Caenorhabditis elegans suf-1 SUppressor-of-Forked (Drosophila) homolog

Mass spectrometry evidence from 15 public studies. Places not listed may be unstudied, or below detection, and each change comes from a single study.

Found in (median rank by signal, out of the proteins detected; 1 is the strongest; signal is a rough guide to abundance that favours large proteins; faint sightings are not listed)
- gonad  no. 1600 of 2500 (1 study)
- whole organism  no. 2400 of 5100 (3 studies, 2000 to 2500)
- young adult  no. 2500 of 5200 (2 studies, 1900 to 3200)
- whole animal  no. 2500 of 5000 (3 studies, 2500 to 2600)
- whole body  no. 3300 of 5100 (3 studies, 2200 to 3600)

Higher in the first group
- day 6 vs day 0, wild type [insoluble protein aggregates from Caenorhabditis elegans]: 2.5-fold (n=3)
- added Hsp16.2 vs no added chaperone [insoluble fraction of lysate from non-synchronized hsp-17 deletion Caenorhabditis elegans heated at 37 °C]: 1.9-fold (n=4)
- added Sip1 vs no added chaperone [insoluble fraction of lysate from non-synchronized hsp-17 deletion Caenorhabditis elegans heated at 37 °C]: 1.9-fold (n=4)

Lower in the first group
- added Hsp17 vs no added chaperone [soluble fraction of lysate from non-synchronized hsp-17 deletion Caenorhabditis elegans heated at 37 °C]: 2.5-fold (n=4)

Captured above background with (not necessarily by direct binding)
- DAF-16::TurboID pull-down in daf-2(e1370) vs control line pull-down [streptavidin pull-downs of biotinylated proteins from whole Caenorhabditis elegans animals]: 50-fold (n=3)
- Hsp16.2 pull-down vs pre-immune serum control, at 20 °C [antiserum co-immunoprecipitations from lysate of mixed-stage Caenorhabditis elegans worms]: 2.6-fold (n=3)
- Hsp16.2 pull-down vs pre-immune serum control, at 37 °C [antiserum co-immunoprecipitations from lysate of mixed-stage Caenorhabditis elegans worms]: quantified only in Hsp16.2 37 °C (n=3)